# Zea mays LOC100192501 3-ketoacyl-CoA thiolase 2 peroxisomal

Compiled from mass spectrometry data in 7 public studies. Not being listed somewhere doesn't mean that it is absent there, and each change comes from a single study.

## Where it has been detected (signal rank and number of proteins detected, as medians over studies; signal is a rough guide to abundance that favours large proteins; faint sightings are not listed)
- root — rank 290 of 1600 (2 studies, 240 to 340)
- leaf — rank 520 of 1500 (3 studies, 500 to 1000)
- root (Zea mays with Herbaspirillum seropedicae) — rank 440 of 1000 (1 study)
- callus — rank 820 of 1400 (1 study)

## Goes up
- callus induced from immature embryo (one month) vs immature embryo [callus induced in culture from immature zygotic embryos of maize Tuxpeño VS-535 vs immature zygotic embryos of maize Tuxpeño VS-535]: quantified only in Callus from immature (n=3)
- PEG osmotic stress vs control in sensitive line [leaves of popcorn maize seedlings of the osmotic-sensitive inbred line 1877-3]: 3.2-fold (n=3)

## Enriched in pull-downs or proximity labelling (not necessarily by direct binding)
- BAM1D-TurboID pull-down vs LTI6A-TurboID control pull-down [streptavidin pull-downs from shoot apices of maize plants treated with biotin]: quantified only in BAM1D-Turbo (n=3)